## APE3 Aminopeptidase Y, Saccharomyces cerevisiae [P37302]

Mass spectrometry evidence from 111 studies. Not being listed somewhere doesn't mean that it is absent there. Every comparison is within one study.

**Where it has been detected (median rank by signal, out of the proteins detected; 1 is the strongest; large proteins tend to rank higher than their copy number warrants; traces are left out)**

colonies — #260 of 2500 (1 study)
cultured cells — #300 of 2800 (94 studies, middle half 240 to 390)
meiotic cells — #300 of 2600 (1 study)

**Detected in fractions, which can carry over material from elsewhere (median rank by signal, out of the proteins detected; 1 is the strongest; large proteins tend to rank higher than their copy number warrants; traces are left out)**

cultured cells, vacuoles — #6 of 1600 (4 studies, 1 to 13)
cultured cells, vacuolar membrane — #13 of 2600 (1 study)
cultured cells, 6,000 g pellet — #96 of 4000 (1 study)
cultured cells, 12,000 g pellet — #170 of 3600 (1 study)
cultured cells, 3,000 g pellet — #200 of 3900 (1 study)
cultured cells, 1,000 g pellet — #220 of 3900 (1 study)
cultured cells, soluble fraction — #240 of 2200 (4 studies, 150 to 380)
cultured cells, 24,000 g pellet — #330 of 3400 (1 study)
cultured cells, cytosol — #340 of 2600 (1 study)
cultured cells, mitochondria — #380 of 3000 (3 studies, 310 to 380)
cultured cells, crude membranes — #420 of 3500 (1 study)
cultured cells, insoluble fraction — #610 of 3000 (2 studies, 600 to 620)
cultured cells, nucleus — #720 of 3400 (2 studies, 530 to 910)

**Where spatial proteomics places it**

vacuole — yeast cells

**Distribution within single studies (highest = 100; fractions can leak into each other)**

fractions of cultured cells: whole 100, ER membranes, Rtn1 immunoisolation 39, crude membranes 37, carbonate-washed membranes 31
fractions of cultured cells: 50 kDa filter retentate 100, 100 kDa filter retentate 47, 30 kDa filter retentate 4
fractions of cultured cells: 6,000 g pellet 100, 3,000 g pellet 64, 1,000 g pellet 53, 12,000 g pellet 48, down to 78,000 g pellet 4

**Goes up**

Saccharomyces cerevisiae chemostat cultures at dilution rate 0.2 per hour | nitrogen limitation (C/N 30) vs carbon limitation | 1.8x (n=2)
Saccharomyces cerevisiae chemostat cultures at dilution rate 0.2 per hour | nitrogen limitation (C/N 50) vs carbon limitation | 2.5x (n=2)
Saccharomyces cerevisiae chemostat cultures at dilution rate 0.2 per hour | nitrogen limitation (C/N 115) vs carbon limitation | 2.4x (n=2)
BY4741 yeast cells | NatA knockout vs wild type, both grown on glycerol | 1.8x (n=3)
diploid SK1 budding yeast cells | 10 h vs 0 h in sporulation medium | 1.7x (n=3)
Saccharomyces cerevisiae BY4741 yeast cells | spe1 deletion vs wild type, both under 6 h nitrogen starvation | 1.7x (n=4)
clarified lysate of Saccharomyces cerevisiae BY4742 cells from log-phase culture | desiccated and rehydrated soluble fraction vs total lysate | 1.8x (n=3)
Saccharomyces cerevisiae cells | ethanol vs glucose as carbon source, wild type | 1.5x (n=4)
haploid Saccharomyces cerevisiae cells grown in SCD medium | prior heat shock vs no heat shock, 1 h glucose starvation | 1.7x (n=4)

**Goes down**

Saccharomyces cerevisiae yeast cells in beer fermentation | 24 h vs start of fermentation | 3.1x (n=2)
Saccharomyces cerevisiae anchor-away strain cells | Hsf1 depletion with Msn2/Msn4 deletion vs control strain, at 37 °C for 30 min | 1.6x (n=3)
Saccharomyces cerevisiae W303-derived yeast cells | pho81 deletion vs wild type, both under phosphate starvation | 1.8x (n=3)
Saccharomyces cerevisiae W303-derived yeast cells | atg13 pho81 double deletion vs wild type, both under phosphate starvation | 1.8x (n=3)
mitochondria isolated from Saccharomyces cerevisiae YPH499 cells | 37 °C vs 23 °C in wild type | 2.2x (n=4)

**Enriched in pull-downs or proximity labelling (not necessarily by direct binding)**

anti-HA pull-downs from Saccharomyces cerevisiae cell lysates | HA-PUB1 mutant N pull-down vs background control pull-down | 4.5x (n=5)
cobalt-affinity pull-downs from UV-irradiated Saccharomyces cerevisiae W303 cells | His-Hsc82 pull-down vs untagged strain pull-down | 2.1x (n=3)

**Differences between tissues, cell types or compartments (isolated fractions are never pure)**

Saccharomyces cerevisiae cells expressing Elo3 bait grown in SCD complete medium | Elo3-isolated ER membranes vs whole cell lysate | 2.5x lower (n=3)
Saccharomyces cerevisiae cells expressing Rtn1 bait grown in SCD complete medium | Rtn1-isolated ER membranes vs whole cell lysate | 3x lower (n=3)